## Protein content of squamous esophageal mucosa from people with Barrett's esophagus (1 to 242 of 3399)

These biopsies come from the squamous-appearing esophageal lining of patients with Barrett's esophagus, taken alongside biopsies of their metaplastic tissue. Although called normal, this epithelium has been exposed to chronic gastroesophageal reflux. Lysates were prepared with a thiol-blocking reagent for a persulfidation study, and part was used for total protein measurement.

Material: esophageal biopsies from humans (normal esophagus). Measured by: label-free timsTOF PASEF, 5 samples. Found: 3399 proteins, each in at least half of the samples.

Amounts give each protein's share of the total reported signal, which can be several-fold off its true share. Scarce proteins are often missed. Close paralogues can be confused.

| rank | gene name | protein name | share (%) |
| --- | --- | --- | --- |
| 1 | KRT13 | Keratin, type I cytoskeletal 13 | 3.5 |
| 2 | KRT4 | Keratin, type II cytoskeletal 4 | 2.5 |
| 3 | ANXA1 | Annexin A1 | 2.4 |
| 4 | HSPB1 | Heat shock protein beta-1 | 2.3 |
| 5 | KRT5 | Keratin, type II cytoskeletal 5 | 1.8 |
| 6 | HBB | Hemoglobin subunit beta | 1.7 |
| 7 | HBA1 | Hemoglobin subunit alpha | 1.2 |
| 8 | CRNN | Cornulin | 1.1 |
| 9 | S100A8 | Protein S100-A8 | 0.94 |
| 10 | SPRR3 | Small proline-rich protein 3 | 0.89 |
| 11 | ALB | Albumin | 0.83 |
| 12 | GAPDH | Glyceraldehyde-3-phosphate dehydrogenase | 0.79 |
| 13 | AHNAK | Neuroblast differentiation-associated protein AHNAK | 0.79 |
| 14 | KRT15 | Keratin, type I cytoskeletal 15 | 0.77 |
| 15 | EEF1A1 | Elongation factor 1-alpha 1 | 0.75 |
| 16 | S100A9 | Protein S100-A9 | 0.71 |
| 17 | HP | Haptoglobin | 0.68 |
| 18 | ANXA2 | Annexin A2 | 0.66 |
| 19 | H4C1 | Histone H4 | 0.65 |
| 20 | LGALS7 | Galectin-7 | 0.65 |
| 21 | IGKC | Immunoglobulin kappa constant | 0.64 |
| 22 | SFN | 14-3-3 protein sigma | 0.63 |
| 23 | ENO1 | Alpha-enolase | 0.59 |
| 24 | KRT16 | Keratin, type I cytoskeletal 16 | 0.58 |
| 25 | KRT6A | Keratin, type II cytoskeletal 6A | 0.53 |
| 26 | SERPINB3 | Serpin B3 | 0.45 |
| 27 | G6PD | Glucose-6-phosphate 1-dehydrogenase | 0.43 |
| 28 | HBD | Hemoglobin subunit delta | 0.42 |
| 29 | TGM3 | Protein-glutamine gamma-glutamyltransferase E | 0.41 |
| 30 | DSP | Desmoplakin | 0.41 |
| 31 | ATP5F1B | ATP synthase F(1) complex subunit beta, mitochondrial | 0.38 |
| 32 | PFN1 | Profilin-1 | 0.38 |
| 33 | YWHAZ | 14-3-3 protein zeta/delta | 0.37 |
| 34 | HSPA8 | Heat shock cognate 71 kDa protein | 0.36 |
| 35 | FABP5 | Fatty acid-binding protein 5 | 0.36 |
| 36 | IGHG1 | Immunoglobulin heavy constant gamma 1 | 0.35 |
| 37 | PPL | Periplakin | 0.34 |
| 38 | RPL11 | Large ribosomal subunit protein uL5 | 0.33 |
| 39 | PGK1 | Phosphoglycerate kinase 1 | 0.33 |
| 40 | CSTA | Cystatin-A | 0.33 |
| 41 | QSOX1 | Sulfhydryl oxidase 1 | 0.32 |
| 42 | GET3 | ATPase GET3 | 0.32 |
| 43 | GBP6 | Guanylate-binding protein 6 | 0.32 |
| 44 | GOT1 | Aspartate aminotransferase, cytoplasmic | 0.32 |
| 45 | AHNAK2 | Protein AHNAK2 | 0.31 |
| 46 | IL1RN | Interleukin-1 receptor antagonist protein | 0.31 |
| 47 | SERPINB1 | Leukocyte elastase inhibitor | 0.3 |
| 48 | ACAT2 | Acetyl-CoA acetyltransferase, cytosolic | 0.3 |
| 49 | PRDX2 | Peroxiredoxin-2 | 0.3 |
| 50 | KRT14 | Keratin, type I cytoskeletal 14 | 0.3 |
| 51 | GALNT7 | N-acetylgalactosaminyltransferase 7 | 0.29 |
| 52 | PPIA | Peptidyl-prolyl cis-trans isomerase A | 0.29 |
| 53 | ALDOA | Fructose-bisphosphate aldolase A | 0.29 |
| 54 | PKM | Pyruvate kinase PKM | 0.28 |
| 55 | PRDX1 | Peroxiredoxin-1 | 0.27 |
| 56 | JUP | Junction plakoglobin | 0.27 |
| 57 | KRT19 | Keratin, type I cytoskeletal 19 | 0.27 |
| 58 | PFDN4 | Prefoldin subunit 4 | 0.27 |
| 59 | S100A16 | Protein S100-A16 | 0.27 |
| 60 | GSTP1 | Glutathione S-transferase P | 0.27 |
| 61 | PRKCD | Protein kinase C delta type | 0.26 |
| 62 | KRT77 | Keratin, type II cytoskeletal 1b | 0.26 |
| 63 | SLC25A4 | ADP/ATP translocase 1 | 0.25 |
| 64 | TXN | Thioredoxin | 0.24 |
| 65 | AGR2 | Anterior gradient protein 2 homolog | 0.24 |
| 66 | HSPA5 | Endoplasmic reticulum chaperone BiP | 0.24 |
| 67 | HSPD1 | 60 kDa heat shock protein, mitochondrial | 0.24 |
| 68 | TPI1 | Triosephosphate isomerase | 0.23 |
| 69 | S100A11 | Protein S100-A11 | 0.23 |
| 70 | TAGLN2 | Transgelin-2 | 0.23 |
| 71 | EEF2 | Elongation factor 2 | 0.23 |
| 72 | ATP5F1A | ATP synthase F(1) complex subunit alpha, mitochondrial | 0.22 |
| 73 | FH | Fumarate hydratase, mitochondrial | 0.22 |
| 74 | CFAP298 | Cilia- and flagella-associated protein 298 | 0.22 |
| 75 | RPSA | Small ribosomal subunit protein uS2 | 0.22 |
| 76 | YWHAE | 14-3-3 protein epsilon | 0.22 |
| 77 | S100A10 | Protein S100-A10 | 0.21 |
| 78 | APOC1 | Apolipoprotein C-I | 0.21 |
| 79 | PGD | 6-phosphogluconate dehydrogenase, decarboxylating | 0.21 |
| 80 | TKT | Transketolase | 0.21 |
| 81 | DSG3 | Desmoglein-3 | 0.2 |
| 82 | SERPINA1 | Alpha-1-antitrypsin | 0.2 |
| 83 | ZNF185 | Zinc finger protein 185 | 0.2 |
| 84 | MYH9 | Myosin-9 | 0.2 |
| 85 | AKR7A2 | Aflatoxin B1 aldehyde reductase member 2 | 0.19 |
| 86 | DNAH1 | Dynein axonemal heavy chain 1 | 0.19 |
| 87 | NPM1 | Nucleophosmin | 0.19 |
| 88 | NID2 | Nidogen-2 | 0.19 |
| 89 | KRT6B | Keratin, type II cytoskeletal 6B | 0.19 |
| 90 | LMNA | Prelamin-A/C | 0.19 |
| 91 | TRIM29 | Tripartite motif-containing protein 29 | 0.19 |
| 92 | P4HB | Protein disulfide-isomerase | 0.18 |
| 93 | H1-5 | Histone H1.5 | 0.18 |
| 94 | AK4 | Adenylate kinase 4, mitochondrial | 0.18 |
| 95 | CRABP2 | Cellular retinoic acid-binding protein 2 | 0.18 |
| 96 | EZR | Ezrin | 0.17 |
| 97 | PKP1 | Plakophilin-1 | 0.17 |
| 98 | MYO1C | Unconventional myosin-Ic | 0.17 |
| 99 | EVPL | Envoplakin | 0.17 |
| 100 | PRDX5 | Peroxiredoxin-5, mitochondrial | 0.17 |
| 101 | A2ML1 | Alpha-2-macroglobulin-like protein 1 | 0.17 |
| 102 | RPS3 | Small ribosomal subunit protein uS3 | 0.17 |
| 103 | SCEL | Sciellin | 0.17 |
| 104 | DSC2 | Desmocollin-2 | 0.16 |
| 105 | AARS1 | Alanine--tRNA ligase, cytoplasmic | 0.16 |
| 106 | CSTB | Cystatin-B | 0.16 |
| 107 | HSPE1 | 10 kDa heat shock protein, mitochondrial | 0.15 |
| 108 | GSN | Gelsolin | 0.15 |
| 109 | CFL1 | Cofilin-1 | 0.15 |
| 110 | STX7 | Syntaxin-7 | 0.15 |
| 111 | FGA | Fibrinogen alpha chain | 0.15 |
| 112 | ABHD10 | Palmitoyl-protein thioesterase ABHD10, mitochondrial | 0.15 |
| 113 | LGALS3 | Galectin-3 | 0.14 |
| 114 | NHERF1 | Na(+)/H(+) exchange regulatory cofactor NHE-RF1 | 0.14 |
| 115 | HNRNPA2B1 | Heterogeneous nuclear ribonucleoproteins A2/B1 | 0.14 |
| 116 | HNRNPK | Heterogeneous nuclear ribonucleoprotein K | 0.14 |
| 117 | EIF4H | Eukaryotic translation initiation factor 4H | 0.14 |
| 118 | RPS17 | Small ribosomal subunit protein eS17 | 0.14 |
| 119 | HNRNPR | Heterogeneous nuclear ribonucleoprotein R | 0.14 |
| 120 | CRYZ | Quinone oxidoreductase | 0.13 |
| 121 | RPS10 | Small ribosomal subunit protein eS10 | 0.13 |
| 122 | ST13 | Hsc70-interacting protein | 0.13 |
| 123 | TF | Serotransferrin | 0.13 |
| 124 | MDH2 | Malate dehydrogenase, mitochondrial | 0.13 |
| 125 | NACA | Nascent polypeptide-associated complex subunit alpha, muscle-specific form | 0.13 |
| 126 | RPL17 | Large ribosomal subunit protein uL22 | 0.13 |
| 127 | HNRNPM | Heterogeneous nuclear ribonucleoprotein M | 0.13 |
| 128 | NCL | Nucleolin | 0.13 |
| 129 | MYOF | Myoferlin | 0.12 |
| 130 | IGHG2 | Immunoglobulin heavy constant gamma 2 | 0.12 |
| 131 | VCP | Transitional endoplasmic reticulum ATPase | 0.12 |
| 132 | MIF | Macrophage migration inhibitory factor | 0.12 |
| 133 | RPL7A | Large ribosomal subunit protein eL8 | 0.12 |
| 134 | CA1 | Carbonic anhydrase 1 | 0.12 |
| 135 | ALDH3A1 | Aldehyde dehydrogenase, dimeric NADP-preferring | 0.12 |
| 136 | ACTN4 | Alpha-actinin-4 | 0.12 |
| 137 | PFKM | ATP-dependent 6-phosphofructokinase, muscle type | 0.12 |
| 138 | RPL23A | Large ribosomal subunit protein uL23 | 0.12 |
| 139 | FKBP3 | Peptidyl-prolyl cis-trans isomerase FKBP3 | 0.12 |
| 140 | APOA1 | Apolipoprotein A-I | 0.12 |
| 141 | RPS25 | Small ribosomal subunit protein eS25 | 0.12 |
| 142 | HSPA1A | Heat shock 70 kDa protein 1A | 0.12 |
| 143 | KRT78 | Keratin, type II cytoskeletal 78 | 0.12 |
| 144 | TUBB | Tubulin beta chain | 0.11 |
| 145 | HSP90AB1 | Heat shock protein HSP 90-beta | 0.11 |
| 146 | CLCA4 | Calcium-activated chloride channel regulator 4 | 0.11 |
| 147 | TGM1 | Protein-glutamine gamma-glutamyltransferase K | 0.11 |
| 148 | CLIC1 | Chloride intracellular channel protein 1 | 0.11 |
| 149 | NDRG1 | Protein NDRG1 | 0.11 |
| 150 | RPS14 | Small ribosomal subunit protein uS11 | 0.11 |
| 151 | HPX | Hemopexin | 0.11 |
| 152 | SURF1 | Surfeit locus protein 1 | 0.11 |
| 153 | RPL29 | Large ribosomal subunit protein eL29 | 0.11 |
| 154 | VIM | Vimentin | 0.11 |
| 155 | HSP90AA1 | Heat shock protein HSP 90-alpha | 0.11 |
| 156 | DIAPH1 | Protein diaphanous homolog 1 | 0.11 |
| 157 | RPL12 | Large ribosomal subunit protein uL11 | 0.1 |
| 158 | CALR | Calreticulin | 0.1 |
| 159 | ECM1 | Extracellular matrix protein 1 | 0.1 |
| 160 | AFG3L2 | Mitochondrial inner membrane m-AAA protease component AFG3L2 | 0.1 |
| 161 | KRT1 | Keratin, type II cytoskeletal 1 | 0.1 |
| 162 | PDIA3 | Protein disulfide-isomerase A3 | 0.1 |
| 163 | KTN1 | Kinectin | 0.1 |
| 164 | ARF4 | ADP-ribosylation factor 4 | 0.1 |
| 165 | PBDC1 | Protein PBDC1 | 0.1 |
| 166 | ARHGDIA | Rho GDP-dissociation inhibitor 1 | 0.1 |
| 167 | KRT17 | Keratin, type I cytoskeletal 17 | 0.1 |
| 168 | CASP1 | Caspase-1 | 0.1 |
| 169 | PPIB | Peptidyl-prolyl cis-trans isomerase B | 0.099 |
| 170 | TWF1 | Twinfilin-1 | 0.099 |
| 171 | HNRNPC | Heterogeneous nuclear ribonucleoproteins C1/C2 | 0.098 |
| 172 | RPS7 | Small ribosomal subunit protein eS7 | 0.098 |
| 173 | LDHA | L-lactate dehydrogenase A chain | 0.097 |
| 174 | HSPG2 | Basement membrane-specific heparan sulfate proteoglycan core protein | 0.096 |
| 175 | PRDX6 | Peroxiredoxin-6 | 0.096 |
| 176 | CLIP2 | CAP-Gly domain-containing linker protein 2 | 0.095 |
| 177 | CAPNS1 | Calpain small subunit 1 | 0.095 |
| 178 | PTCD3 | Small ribosomal subunit protein mS39 | 0.094 |
| 179 | RPS3A | Small ribosomal subunit protein eS1 | 0.094 |
| 180 | RPS28 | Small ribosomal subunit protein eS28 | 0.093 |
| 181 | C6 | Complement component C6 | 0.093 |
| 182 | LIMCH1 | LIM and calponin homology domains-containing protein 1 | 0.092 |
| 183 | TLN1 | Talin-1 | 0.092 |
| 184 | PLIN3 | Perilipin-3 | 0.091 |
| 185 | CPS1 | Carbamoyl-phosphate synthase [ammonia], mitochondrial | 0.091 |
| 186 | TALDO1 | Transaldolase | 0.09 |
| 187 | SBSN | Suprabasin | 0.09 |
| 188 | HMGB1 | High mobility group protein B1 | 0.09 |
| 189 | C3 | Complement C3 | 0.089 |
| 190 | TACSTD2 | Tumor-associated calcium signal transducer 2 | 0.089 |
| 191 | SPTB | Spectrin beta chain, erythrocytic | 0.087 |
| 192 | CAPG | Macrophage-capping protein | 0.087 |
| 193 | DPYSL2 | Dihydropyrimidinase-related protein 2 | 0.087 |
| 194 | MST1R | Macrophage-stimulating protein receptor | 0.086 |
| 195 | RPL13 | Large ribosomal subunit protein eL13 | 0.086 |
| 196 | TPT1 | Translationally-controlled tumor protein | 0.085 |
| 197 | RPS21 | Small ribosomal subunit protein eS21 | 0.085 |
| 198 | RPL5 | Large ribosomal subunit protein uL18 | 0.084 |
| 199 | RPS19 | Small ribosomal subunit protein eS19 | 0.084 |
| 200 | RPS18 | Small ribosomal subunit protein uS13 | 0.084 |
| 201 | RPL31 | Large ribosomal subunit protein eL31 | 0.084 |
| 202 | SLC25A3 | Solute carrier family 25 member 3 | 0.083 |
| 203 | ALDOC | Fructose-bisphosphate aldolase C | 0.083 |
| 204 | YWHAB | 14-3-3 protein beta/alpha | 0.082 |
| 205 | ILF3 | Interleukin enhancer-binding factor 3 | 0.082 |
| 206 | HNRNPU | Heterogeneous nuclear ribonucleoprotein U | 0.082 |
| 207 | MUC21 | Mucin-21 | 0.081 |
| 208 | HSPA9 | Stress-70 protein, mitochondrial | 0.08 |
| 209 | CTNNA1 | Catenin alpha-1 | 0.079 |
| 210 | PTBP1 | Polypyrimidine tract-binding protein 1 | 0.079 |
| 211 | ADAR | Double-stranded RNA-specific adenosine deaminase | 0.079 |
| 212 | SUCLG2 | Succinate--CoA ligase [GDP-forming] subunit beta, mitochondrial | 0.079 |
| 213 | SERPINB4 | Serpin B4 | 0.078 |
| 214 | ADH7 | All-trans-retinol dehydrogenase [NAD(+)] ADH7 | 0.078 |
| 215 | EEF1B2 | Elongation factor 1-beta | 0.078 |
| 216 | EEF1D | Elongation factor 1-delta | 0.077 |
| 217 | SYNCRIP | Heterogeneous nuclear ribonucleoprotein Q | 0.077 |
| 218 | RPS24 | Small ribosomal subunit protein eS24 | 0.077 |
| 219 | FGG | Fibrinogen gamma chain | 0.076 |
| 220 | EIF4G2 | Eukaryotic translation initiation factor 4 gamma 2 | 0.076 |
| 221 | RPS13 | Small ribosomal subunit protein uS15 | 0.076 |
| 222 | UTRN | Utrophin | 0.076 |
| 223 | SERBP1 | SERPINE1 mRNA-binding protein 1 | 0.076 |
| 224 | CCT2 | T-complex protein 1 subunit beta | 0.076 |
| 225 | GPI | Glucose-6-phosphate isomerase | 0.075 |
| 226 | BAIAP2L1 | BAR/IMD domain-containing adapter protein 2-like 1 | 0.075 |
| 227 | ATP5PO | ATP synthase peripheral stalk subunit OSCP, mitochondrial | 0.074 |
| 228 | RPLP0 | Large ribosomal subunit protein uL10 | 0.074 |
| 229 | IGHA1 | Immunoglobulin heavy constant alpha 1 | 0.073 |
| 230 | RRBP1 | Ribosome-binding protein 1 | 0.072 |
| 231 | BLVRB | Flavin reductase (NADPH) | 0.072 |
| 232 | RPS12 | Small ribosomal subunit protein eS12 | 0.071 |
| 233 | ANXA5 | Annexin A5 | 0.071 |
| 234 | RPL22 | Large ribosomal subunit protein eL22 | 0.071 |
| 235 | SORD | Sorbitol dehydrogenase | 0.071 |
| 236 | RPL18 | Large ribosomal subunit protein eL18 | 0.071 |
| 237 | CALD1 | Caldesmon | 0.071 |
| 238 | SERPING1 | Plasma protease C1 inhibitor | 0.07 |
| 239 | NIBAN2 | Protein Niban 2 | 0.07 |
| 240 | PDCD5 | Programmed cell death protein 5 | 0.07 |
| 241 | YWHAG | 14-3-3 protein gamma | 0.069 |
| 242 | NONO | Non-POU domain-containing octamer-binding protein | 0.069 |

Markers of stratified squamous epithelium lead the list: keratins 13, 4, 5 and 15, cornulin, small proline-rich protein 3 and transglutaminase 3. Hemoglobin chains, albumin and immunoglobulins are prominent, reflecting blood in the biopsies.